**XP_416300.2 – RNA-splicing ligase RtcB homolog in Gallus gallus**

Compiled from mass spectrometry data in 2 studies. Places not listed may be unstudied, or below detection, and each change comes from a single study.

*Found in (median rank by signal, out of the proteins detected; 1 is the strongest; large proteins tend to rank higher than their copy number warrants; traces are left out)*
- DF-1 cells (Gallus gallus with Infectious bursal disease virus) | #540 of 2900 (1 study)
- DF-1 cells | #540 of 2800 (1 study)
- egg tooth | #770 of 1400 (1 study)
- upper beak epithelium | #800 of 1500 (1 study)